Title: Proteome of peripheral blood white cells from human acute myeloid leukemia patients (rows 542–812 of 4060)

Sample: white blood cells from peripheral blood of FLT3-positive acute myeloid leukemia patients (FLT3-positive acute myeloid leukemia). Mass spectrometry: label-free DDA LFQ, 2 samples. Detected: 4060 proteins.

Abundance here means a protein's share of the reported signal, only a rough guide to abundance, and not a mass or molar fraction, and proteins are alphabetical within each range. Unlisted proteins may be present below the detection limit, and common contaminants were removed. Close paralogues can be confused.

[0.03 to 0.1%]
ACTL6A
ADAR
ADH5
AKR1C3
ALDH6A1
AP2B1
AZU1
CDC42
DCK
DDAH2
DECR1
EIF2S3/EIF2S3B
ESYT2
FKBP3
HNRNPH2
HSPH1
KTN1
ME2
MTA2
MTCH2
MTDH
MYL1/MYL3
NARS1
NIPSNAP1
NIT2
PCNA
PDCD4
PFKL
PGLS
PSMB2
RAB1A
RPL32
RUVBL2
SAFB
SFXN3
SH3BGRL
SMARCD2
SNRPD1
SRI
ST13/ST13P5/ST13P4
STAT3
TBCA
TSN
USO1

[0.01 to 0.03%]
ABCE1
ABHD10
ACADM
ACADS
ACAT1
AIP
AKR7A2
ALDH18A1
ALDH2
API5
ARHGAP1
ARHGAP25
ARHGEF1
ARHGEF2
ARHGEF6
ARPC3
ATOX1
ATP5MG
ATP5PF
ATP6V1A
BACC1
CAD
CAPNS1
CAPZA2
CCPG1
CD44
CDC5L
CHCHD3
CHERP
CNDP2
CNPY2
CNPY3
COPS4
COX6A1
COX6C
COX7A2
CRYZ
CS
CSNK2A1/CSNK2A3
CTSG
DBNL
DCPS
DCTN1
DDOST
DDX23
DDX3X/DDX3Y
DIAPH1
DLST
DNAJA1
DNAJC8
DNM1L
DNM2
DOCK8
DPP3
DPYSL3
EEF1B2
EIF3C/EIF3CL
EIF3F
EIF3M
EIF4A2
EIF4G1
EMC10
ERLIN2
ETHE1
FARSB
FASN
FGG
G3BP1
GART
GBE1
GCN1
GLB1
GMFG
GMPS
GSPT1
GSR
GSS
H1-3
HCFC1
HMGB3
HPRT1
HSP90AB2P
HUWE1
HYOU1
IARS1
IARS2
IDH3A
IFI16
IGF2BP2
IPO5
ITPR2
IVD
KARS1
LAMTOR1
LAMTOR3
LARS1
LBR
LIMS1
LONP1
LRRFIP1
LSP1
MACF1
MAPK1
MAT2B
MCCC2
MGST1
MLEC
MOGS
MRE11
MYO1G
NANS
NAP1L4
NAPA
NDUFA8
NDUFV1
NUDC
NUDT5
NUTF2
OLA1
PABPN1/BCL2L2
PACSIN2
PCMT1
PDHB
PDS5B
PF4
PHF5A
PLEK
POLR2B
PPBP
PPP2CA
PREP
PRKAR1A
PRPF4
PRTN3
PSIP1
PSMA4
PSMC4
PSMC5
PSMD13
PSMD3
PYCARD
QDPR
RAB11B/RAB11A
RAB2A
RAB6A
RAB7A
RANBP1
RAVER1
RBM25
RBM39
RCC1
RCN1
RCSD1
RHOG
RPA2
RPL10
RPL13
RPL14
RPL15
RPL18
RPL19
RPL22
RPL23A
RPL26/RPL26L1
RPL27
RPL27A
RPL38
RPL9
RPS14
RPS20
RPS21
RPS6KA3
RTN3
RTRAF
SACM1L
SAMHD1
SARNP
SARS1
SCCPDH
SDHA
SEC22B
SERPINH1
SF1
SF3B5
SMC4
SMU1
SNRNP40
SNRPA
SNRPD2
SNX2
SORD
SRM
SRRM2
SRRT
SSBP1
STAT5B
SUMO2/SUMO4
TAF15
TARDBP
TARS1
TBXAS1
TCEA1
TCERG1
TKFC
TMEM205
TMOD3
TMT1A
TMX1
TNPO1
TOMM70
TOR1AIP1
TPP2
TPT1
TTLL12
TUBA1A/TUBA3E
TXNRD1
U2AF1
U2SURP
UBA2
UBE2L3
UBTF
UFC1
UPF1
VASP
VPS4B
WDR5
YWHAH